Proteins in untreated human HCT116 colorectal carcinoma cells [1-380 of 3425]

HCT116 is a human colorectal carcinoma cell line that is microsatellite-unstable and carries an activating KRAS mutation. Cells grown near confluence were given vehicle (0.1% DMSO) for 2 hours and lysed whole in urea buffer. Proteins were measured by label-free mass spectrometry as the untreated reference for a drug-combination study.

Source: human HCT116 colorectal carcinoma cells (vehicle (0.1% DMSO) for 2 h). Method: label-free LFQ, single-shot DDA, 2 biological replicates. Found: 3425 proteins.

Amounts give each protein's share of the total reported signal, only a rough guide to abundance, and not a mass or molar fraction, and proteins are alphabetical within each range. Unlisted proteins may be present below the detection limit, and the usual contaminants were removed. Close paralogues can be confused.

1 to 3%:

| Gene name | Protein |
| --- | --- |
| ACTB | Actin, cytoplasmic 1 |
| EEF1A1/EEF1A1P5 | Elongation factor 1-alpha 1 |
| EEF2 | Elongation factor 2 |
| ENO1 | Alpha-enolase |
| GAPDH | Glyceraldehyde-3-phosphate dehydrogenase |
| HSP90AB1 | Heat shock protein HSP 90-beta |
| HSPA8 | Heat shock cognate 71 kDa protein |
| PKM | Pyruvate kinase PKM |

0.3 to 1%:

| Gene name | Protein |
| --- | --- |
| ACTN4 | Alpha-actinin-4 |
| ALDOA | Fructose-bisphosphate aldolase A |
| ANXA1 | Annexin A1 |
| ANXA2/ANXA2P2 | Annexin A2 |
| ATP5F1B | ATP synthase F(1) complex subunit beta, mitochondrial |
| CFL1 | Cofilin-1 |
| CLTC | Clathrin heavy chain 1 |
| EIF4A1 | Eukaryotic initiation factor 4A-I |
| FABP5 | Fatty acid-binding protein 5 |
| FASN | Fatty acid synthase |
| H2AC14/H2AC12/H2AJ/… | Histone H2A type 1-J |
| H2BC9/H2BC18 | Histone H2B type 1-H |
| H4C1 | Histone H4 |
| HNRNPA1 | Heterogeneous nuclear ribonucleoprotein A1 |
| HNRNPA2B1 | Heterogeneous nuclear ribonucleoproteins A2/B1 |
| HNRNPK | Heterogeneous nuclear ribonucleoprotein K |
| HSP90AA1 | Heat shock protein HSP 90-alpha |
| HSP90B1 | Endoplasmin |
| HSPA1B/HSPA1A | Heat shock 70 kDa protein 1B |
| HSPA5 | Endoplasmic reticulum chaperone BiP |
| HSPA9 | Stress-70 protein, mitochondrial |
| HSPD1 | 60 kDa heat shock protein, mitochondrial |
| KRT18 | Keratin, type I cytoskeletal 18 |
| KRT19 | Keratin, type I cytoskeletal 19 |
| KRT8 | Keratin, type II cytoskeletal 8 |
| LDHA | L-lactate dehydrogenase A chain |
| LDHB | L-lactate dehydrogenase B chain |
| LMNA | Prelamin-A/C |
| MDH2 | Malate dehydrogenase, mitochondrial |
| MYH9 | Myosin-9 |
| NCL | Nucleolin |
| NME2 | Nucleoside diphosphate kinase B |
| NPM1 | Nucleophosmin |
| P4HB | Protein disulfide-isomerase |
| PABPC1 | Polyadenylate-binding protein 1 |
| PFN1 | Profilin-1 |
| PGK1 | Phosphoglycerate kinase 1 |
| PPIA | Peptidyl-prolyl cis-trans isomerase A |
| PRDX1 | Peroxiredoxin-1 |
| RPL4 | Large ribosomal subunit protein uL4 |
| TPI1 | Triosephosphate isomerase |
| TUBA1B | Tubulin alpha-1B chain |
| TUBB4B | Tubulin beta-4B chain |
| YWHAZ | 14-3-3 protein zeta/delta |

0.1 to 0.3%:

| Gene name | Description |
| --- | --- |
| ACLY | ATP-citrate synthase |
| ACTA1/ACTC1 | Actin, alpha skeletal muscle |
| AHCY | Adenosylhomocysteinase |
| AKAP12 | A-kinase anchor protein 12 |
| ARHGDIA | Rho GDP-dissociation inhibitor 1 |
| ATP5F1A | ATP synthase F(1) complex subunit alpha, mitochondrial |
| CALM3/CALM2/CALM1 | Calmodulin-3 |
| CALR | Calreticulin |
| CCT2 | T-complex protein 1 subunit beta |
| CCT3 | T-complex protein 1 subunit gamma |
| CCT4 | T-complex protein 1 subunit delta |
| CCT5 | T-complex protein 1 subunit epsilon |
| CCT6A | T-complex protein 1 subunit zeta |
| CCT7 | T-complex protein 1 subunit eta |
| CCT8 | T-complex protein 1 subunit theta |
| CLIC1 | Chloride intracellular channel protein 1 |
| CPOX | Oxygen-dependent coproporphyrinogen-III oxidase, mitochondrial |
| CSE1L | Exportin-2 |
| DDX39A | ATP-dependent RNA helicase DDX39A |
| DDX5 | Probable ATP-dependent RNA helicase DDX5 |
| DHRS2 | Dehydrogenase/reductase SDR family member 2, mitochondrial |
| DHX9 | ATP-dependent RNA helicase A |
| DYNC1H1 | Cytoplasmic dynein 1 heavy chain 1 |
| EEF1B2 | Elongation factor 1-beta |
| EEF1D | Elongation factor 1-delta |
| EEF1G | Elongation factor 1-gamma |
| EIF3A | Eukaryotic translation initiation factor 3 subunit A |
| EIF4A3 | Eukaryotic initiation factor 4A-III |
| EIF4G1 | Eukaryotic translation initiation factor 4 gamma 1 |
| EIF5A/EIF5AL1 | Eukaryotic translation initiation factor 5A-1 |
| EPRS1 | Bifunctional glutamate/proline--tRNA ligase |
| EZR | Ezrin |
| FKBP4 | Peptidyl-prolyl cis-trans isomerase FKBP4 |
| FLNA | Filamin-A |
| FLNB | Filamin-B |
| FSCN1 | Fascin |
| GDI2 | Rab GDP dissociation inhibitor beta |
| GPI | Glucose-6-phosphate isomerase |
| GSTP1 | Glutathione S-transferase P |
| H1-2 | Histone H1.2 |
| H2BC17/H2BC3/H2BC26/… | Histone H2B type 1-O |
| HMGB1 | High mobility group protein B1 |
| HNRNPA3 | Heterogeneous nuclear ribonucleoprotein A3 |
| HNRNPC | Heterogeneous nuclear ribonucleoproteins C1/C2 |
| HNRNPD | Heterogeneous nuclear ribonucleoprotein D0 |
| HNRNPH1 | Heterogeneous nuclear ribonucleoprotein H |
| HNRNPL | Heterogeneous nuclear ribonucleoprotein L |
| HNRNPM | Heterogeneous nuclear ribonucleoprotein M |
| HNRNPU | Heterogeneous nuclear ribonucleoprotein U |
| HSPA4 | Heat shock 70 kDa protein 4 |
| HSPB1 | Heat shock protein beta-1 |
| HSPE1 | 10 kDa heat shock protein, mitochondrial |
| ILF3 | Interleukin enhancer-binding factor 3 |
| IMPDH2 | Inosine-5'-monophosphate dehydrogenase 2 |
| KHSRP | Far upstream element-binding protein 2 |
| KPNB1 | Importin subunit beta-1 |
| LGALS1 | Galectin-1 |
| LMNB1 | Lamin-B1 |
| LRPPRC | Leucine-rich PPR motif-containing protein, mitochondrial |
| MATR3 | Matrin-3 |
| MDH1 | Malate dehydrogenase, cytoplasmic |
| MIF | Macrophage migration inhibitory factor |
| MSN | Moesin |
| NONO | Non-POU domain-containing octamer-binding protein |
| NUDC | Nuclear migration protein nudC |
| PA2G4 | Proliferation-associated protein 2G4 |
| PAICS | Bifunctional phosphoribosylaminoimidazole carboxylase/phosphoribosylaminoimidazole succinocarboxamide synthetase |
| PARK7 | Parkinson disease protein 7 |
| PCBP1 | Poly(rC)-binding protein 1 |
| PCNA | Proliferating cell nuclear antigen |
| PDIA3 | Protein disulfide-isomerase A3 |
| PDIA4 | Protein disulfide-isomerase A4 |
| PDLIM5 | PDZ and LIM domain protein 5 |
| PGAM1 | Phosphoglycerate mutase 1 |
| PHB1 | Prohibitin 1 |
| PHB2 | Prohibitin-2 |
| PLEC | Plectin |
| PPA1 | Inorganic pyrophosphatase |
| PPIB | Peptidyl-prolyl cis-trans isomerase B |
| PRDX3 | Thioredoxin-dependent peroxide reductase, mitochondrial |
| PRDX6 | Peroxiredoxin-6 |
| PRKDC | DNA-dependent protein kinase catalytic subunit |
| PSMD2 | 26S proteasome non-ATPase regulatory subunit 2 |
| PTBP1 | Polypyrimidine tract-binding protein 1 |
| PTGES3 | Prostaglandin E synthase 3 |
| RACK1 | Small ribosomal subunit protein RACK1 |
| RAN | GTP-binding nuclear protein Ran |
| RPL10 | Large ribosomal subunit protein uL16 |
| RPL10A | Large ribosomal subunit protein uL1 |
| RPL12 | Large ribosomal subunit protein uL11 |
| RPL13 | Large ribosomal subunit protein eL13 |
| RPL15 | Large ribosomal subunit protein eL15 |
| RPL17 | Large ribosomal subunit protein uL22 |
| RPL18 | Large ribosomal subunit protein eL18 |
| RPL27 | Large ribosomal subunit protein eL27 |
| RPL3 | Large ribosomal subunit protein uL3 |
| RPL32 | Large ribosomal subunit protein eL32 |
| RPL5 | Large ribosomal subunit protein uL18 |
| RPL6 | Large ribosomal subunit protein eL6 |
| RPL7 | Large ribosomal subunit protein uL30 |
| RPL7A | Large ribosomal subunit protein eL8 |
| RPL8 | Large ribosomal subunit protein uL2 |
| RPLP0/RPLP0P6 | Large ribosomal subunit protein uL10 |
| RPLP2 | Large ribosomal subunit protein P2 |
| RPS11 | Small ribosomal subunit protein uS17 |
| RPS12 | Small ribosomal subunit protein eS12 |
| RPS13 | Small ribosomal subunit protein uS15 |
| RPS16 | Small ribosomal subunit protein uS9 |
| RPS18 | Small ribosomal subunit protein uS13 |
| RPS19 | Small ribosomal subunit protein eS19 |
| RPS2 | Small ribosomal subunit protein uS5 |
| RPS20 | Small ribosomal subunit protein uS10 |
| RPS21 | Small ribosomal subunit protein eS21 |
| RPS27A/UBA52/UBB/… | Ubiquitin-ribosomal protein eS31 fusion protein |
| RPS3 | Small ribosomal subunit protein uS3 |
| RPS3A | Small ribosomal subunit protein eS1 |
| RPS4X | Small ribosomal subunit protein eS4, X isoform |
| RPS8 | Small ribosomal subunit protein eS8 |
| RPS9 | Small ribosomal subunit protein uS4 |
| RPSA | Small ribosomal subunit protein uS2 |
| RUVBL1 | RuvB-like 1 |
| SET | Protein SET |
| SFPQ | Splicing factor, proline- and glutamine-rich |
| SLC25A6 | ADP/ATP translocase 3 |
| SOD1 | Superoxide dismutase [Cu-Zn] |
| STIP1 | Stress-induced-phosphoprotein 1 |
| SYNCRIP | Heterogeneous nuclear ribonucleoprotein Q |
| TCP1 | T-complex protein 1 subunit alpha |
| TKT | Transketolase |
| TPM3 | Tropomyosin alpha-3 chain |
| TRIM28 | Transcription intermediary factor 1-beta |
| TUBB | Tubulin beta chain |
| TUFM | Elongation factor Tu, mitochondrial |
| TXN | Thioredoxin |
| UBA1 | Ubiquitin-like modifier-activating enzyme 1 |
| VCP | Transitional endoplasmic reticulum ATPase |
| VDAC1 | Non-selective voltage-gated ion channel VDAC1 |
| XRCC5 | X-ray repair cross-complementing protein 5 |
| XRCC6 | X-ray repair cross-complementing protein 6 |
| YBX1 | Y-box-binding protein 1 |
| YWHAE | 14-3-3 protein epsilon |

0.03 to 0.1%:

| Gene name | Description |
| --- | --- |
| AARS1 | Alanine--tRNA ligase, cytoplasmic |
| ABCE1 | ATP-binding cassette sub-family E member 1 |
| ACAT1 | Acetyl-CoA acetyltransferase, mitochondrial |
| AHNAK | Neuroblast differentiation-associated protein AHNAK |
| ALYREF | THO complex subunit 4 |
| ANXA5 | Annexin A5 |
| APEX1 | DNA repair nuclease/redox regulator APEX1 |
| ARF1/ARF3 | ADP-ribosylation factor 1 |
| ATIC | Bifunctional purine biosynthesis protein ATIC |
| ATP1A1 | Sodium/potassium-transporting ATPase subunit alpha-1 |
| BSG | Basigin |
| C1QBP | Complement component 1 Q subcomponent-binding protein, mitochondrial |
| CACYBP | Calcyclin-binding protein |
| CAD | Multifunctional protein CAD |
| CAND1 | Cullin-associated NEDD8-dissociated protein 1 |
| CANX | Calnexin |
| CAP1 | Adenylyl cyclase-associated protein 1 |
| CAPZA1 | F-actin-capping protein subunit alpha-1 |
| CBX3 | Chromobox protein homolog 3 |
| CHORDC1 | Cysteine and histidine-rich domain-containing protein 1 |
| CKB | Creatine kinase B-type |
| CKMT1A | Creatine kinase U-type, mitochondrial |
| CRABP2 | Cellular retinoic acid-binding protein 2 |
| CS | Citrate synthase, mitochondrial |
| CSDE1 | Cold shock domain-containing protein E1 |
| DARS1 | Aspartate--tRNA ligase, cytoplasmic |
| DDB1 | DNA damage-binding protein 1 |
| DDX21 | Nucleolar RNA helicase 2 |
| DDX3X | ATP-dependent RNA helicase DDX3X |
| DNAJA1 | DnaJ homolog subfamily A member 1 |
| EFTUD2 | 116 kDa U5 small nuclear ribonucleoprotein component |
| EIF2S1 | Eukaryotic translation initiation factor 2 subunit 1 |
| EIF2S3/EIF2S3B | Eukaryotic translation initiation factor 2 subunit 3 |
| EIF3B | Eukaryotic translation initiation factor 3 subunit B |
| EIF3C/EIF3CL | Eukaryotic translation initiation factor 3 subunit C |
| EIF3L | Eukaryotic translation initiation factor 3 subunit L |
| ELAVL1 | ELAV-like protein 1 |
| ERH | Enhancer of rudimentary homolog |
| FBL | rRNA 2'-O-methyltransferase fibrillarin |
| FUBP1 | Far upstream element-binding protein 1 |
| FUS | RNA-binding protein FUS |
| G3BP1 | Ras GTPase-activating protein-binding protein 1 |
| G6PD | Glucose-6-phosphate 1-dehydrogenase |
| GANAB | Neutral alpha-glucosidase AB |
| GART | Trifunctional purine biosynthetic protein adenosine-3 |
| GLO1 | Lactoylglutathione lyase |
| GLUD1/GLUD2 | Glutamate dehydrogenase 1, mitochondrial |
| GMPS | GMP synthase [glutamine-hydrolyzing] |
| GOT2 | Aspartate aminotransferase, mitochondrial |
| GSR | Glutathione reductase, mitochondrial |
| H3C1/H3-4/H3-3A/… | Histone H3.1 |
| HINT1 | Adenosine 5'-monophosphoramidase HINT1 |
| HMGA1 | High mobility group protein HMG-I/HMG-Y |
| HMGB2 | High mobility group protein B2 |
| HNRNPA0 | Heterogeneous nuclear ribonucleoprotein A0 |
| HNRNPAB | Heterogeneous nuclear ribonucleoprotein A/B |
| HNRNPF | Heterogeneous nuclear ribonucleoprotein F |
| HNRNPR | Heterogeneous nuclear ribonucleoprotein R |
| HSP90AB2P | Putative heat shock protein HSP 90-beta 2 |
| HYOU1 | Hypoxia up-regulated protein 1 |
| IARS1 | Isoleucine--tRNA ligase, cytoplasmic |
| IMMT | MICOS complex subunit MIC60 |
| IPO5 | Importin-5 |
| IQGAP1 | Ras GTPase-activating-like protein IQGAP1 |
| KARS1 | Lysine--tRNA ligase |
| KIF5B | Kinesin-1 heavy chain |
| KPNA2 | Importin subunit alpha-1 |
| LAP3 | Cytosol aminopeptidase |
| LMNB2 | Lamin-B2 |
| LTA4H | Leukotriene A-4 hydrolase |
| MAT2A | S-adenosylmethionine synthase isoform type-2 |
| MCM2 | DNA replication licensing factor MCM2 |
| MCM3 | DNA replication licensing factor MCM3 |
| MCM4 | DNA replication licensing factor MCM4 |
| MCM5 | DNA replication licensing factor MCM5 |
| MCM6 | DNA replication licensing factor MCM6 |
| MCM7 | DNA replication licensing factor MCM7 |
| METAP2 | Methionine aminopeptidase 2 |
| MTHFD1 | C-1-tetrahydrofolate synthase, cytoplasmic |
| MYL6 | Myosin light polypeptide 6 |
| NACA | Nascent polypeptide-associated complex subunit alpha |
| NAP1L1 | Nucleosome assembly protein 1-like 1 |
| NASP | Nuclear autoantigenic sperm protein |
| OLA1 | Obg-like ATPase 1 |
| PCBP2 | Poly(rC)-binding protein 2 |
| PDCD6IP | Programmed cell death 6-interacting protein |
| PEBP1 | Phosphatidylethanolamine-binding protein 1 |
| PFKP | ATP-dependent 6-phosphofructokinase, platelet type |
| PGD | 6-phosphogluconate dehydrogenase, decarboxylating |
| PLIN3 | Perilipin-3 |
| PPP1CA | Serine/threonine-protein phosphatase PP1-alpha catalytic subunit |
| PPP2R1A | Serine/threonine-protein phosphatase 2A 65 kDa regulatory subunit A alpha isoform |
| PRDX2 | Peroxiredoxin-2 |
| PRDX4 | Peroxiredoxin-4 |
| PRMT1 | Protein arginine N-methyltransferase 1 |
| PRPF19 | Pre-mRNA-processing factor 19 |
| PRPF8 | Pre-mRNA-processing-splicing factor 8 |
| PSMA1 | Proteasome subunit alpha type-1 |
| PSMA5 | Proteasome subunit alpha type-5 |
| PSMA6 | Proteasome subunit alpha type-6 |
| PSMA7 | Proteasome subunit alpha type-7 |
| PSMC1 | 26S proteasome regulatory subunit 4 |
| PSMC2 | 26S proteasome regulatory subunit 7 |
| PSMC4 | 26S proteasome regulatory subunit 6B |
| PSMC5 | 26S proteasome regulatory subunit 8 |
| PSMD1 | 26S proteasome non-ATPase regulatory subunit 1 |
| PSMD11 | 26S proteasome non-ATPase regulatory subunit 11 |
| PSMD13 | 26S proteasome non-ATPase regulatory subunit 13 |
| PSMD6 | 26S proteasome non-ATPase regulatory subunit 6 |
| PTMA | Prothymosin alpha |
| PYGL | Glycogen phosphorylase, liver form |
| QARS1 | Glutamine--tRNA ligase |
| RANBP1 | Ran-specific GTPase-activating protein |
| RARS1 | Arginine--tRNA ligase, cytoplasmic |
| RBBP4 | Histone-binding protein RBBP4 |
| RBMX | RNA-binding motif protein, X chromosome |
| RCC1 | Regulator of chromosome condensation |
| RHOA | Transforming protein RhoA |
| RPL11 | Large ribosomal subunit protein uL5 |
| RPL13A | Large ribosomal subunit protein uL13 |
| RPL14 | Large ribosomal subunit protein eL14 |
| RPL18A | Large ribosomal subunit protein eL20 |
| RPL21 | Large ribosomal subunit protein eL21 |
| RPL23 | Large ribosomal subunit protein uL14 |
| RPL23A | Large ribosomal subunit protein uL23 |
| RPL24 | Large ribosomal subunit protein eL24 |
| RPL26 | Large ribosomal subunit protein uL24 |
| RPL27A | Large ribosomal subunit protein uL15 |
| RPL29 | Large ribosomal subunit protein eL29 |
| RPL30 | Large ribosomal subunit protein eL30 |
| RPL35 | Large ribosomal subunit protein uL29 |
| RPL36 | Large ribosomal subunit protein eL36 |
| RPL9 | Large ribosomal subunit protein uL6 |
| RPS14 | Small ribosomal subunit protein uS11 |
| RPS15A | Small ribosomal subunit protein uS8 |
| RPS17 | Small ribosomal subunit protein eS17 |
| RPS25 | Small ribosomal subunit protein eS25 |
| RPS26/RPS26P11 | Small ribosomal subunit protein eS26 |
| RPS27 | Small ribosomal subunit protein eS27 |
| RPS28 | Small ribosomal subunit protein eS28 |
| RPS5 | Small ribosomal subunit protein uS7 |
| RPS6 | Small ribosomal subunit protein eS6 |
| RPS7 | Small ribosomal subunit protein eS7 |
| RSL1D1 | Ribosomal L1 domain-containing protein 1 |
| RUVBL2 | RuvB-like 2 |
| S100A6 | Protein S100-A6 |
| SERBP1 | SERPINE1 mRNA-binding protein 1 |
| SF3A1 | Splicing factor 3A subunit 1 |
| SF3B1 | Splicing factor 3B subunit 1 |
| SF3B2 | Splicing factor 3B subunit 2 |
| SF3B3 | Splicing factor 3B subunit 3 |
| SFN | 14-3-3 protein sigma |
| SHMT2 | Serine hydroxymethyltransferase, mitochondrial |
| SLC25A3 | Solute carrier family 25 member 3 |
| SLC25A5 | ADP/ATP translocase 2 |
| SND1 | Staphylococcal nuclease domain-containing protein 1 |
| SNRNP200 | U5 small nuclear ribonucleoprotein 200 kDa helicase |
| SNRPD2 | Small nuclear ribonucleoprotein Sm D2 |
| SPTAN1 | Spectrin alpha chain, non-erythrocytic 1 |
| SPTBN1 | Spectrin beta chain, non-erythrocytic 1 |
| SRRM2 | Serine/arginine repetitive matrix protein 2 |
| SRSF1 | Serine/arginine-rich splicing factor 1 |
| SRSF3 | Serine/arginine-rich splicing factor 3 |
| SSB | Lupus La protein |
| SSRP1 | FACT complex subunit SSRP1 |
| ST13/ST13P4/ST13P5 | Hsc70-interacting protein |
| SUPT16H | FACT complex subunit SPT16 |
| TALDO1 | Transaldolase |
| TBCA | Tubulin-specific chaperone A |
| TFRC | Transferrin receptor protein 1 |
| TLN1 | Talin-1 |
| TMSB10 | Thymosin beta-10 |
| TMSB4X | Thymosin beta-4 |
| TPM4 | Tropomyosin alpha-4 chain |
| TPT1 | Translationally-controlled tumor protein |
| TRAP1 | Heat shock protein 75 kDa, mitochondrial |
| TUBA1C | Tubulin alpha-1C chain |
| TUBB2A | Tubulin beta-2A chain |
| TXNDC5 | Thioredoxin domain-containing protein 5 |
| TXNL1 | Thioredoxin-like protein 1 |
| UQCRC1 | Cytochrome b-c1 complex subunit 1, mitochondrial |
| VARS1 | Valine--tRNA ligase |
| VDAC2 | Non-selective voltage-gated ion channel VDAC2 |
| WDR1 | WD repeat-containing protein 1 |
| XPO1 | Exportin-1 |
| YWHAB | 14-3-3 protein beta/alpha |
| YWHAQ | 14-3-3 protein theta |

Chaperones (HSP90AB1, HSPA8), glycolytic enzymes such as GAPDH, ENO1, PKM and TPI1, and cytoskeletal actin and tubulin head the list, as expected for a fast-growing cultured line. The simple-epithelial keratins KRT8, KRT18 and KRT19 are also prominent, consistent with the colonic epithelial origin of these cells.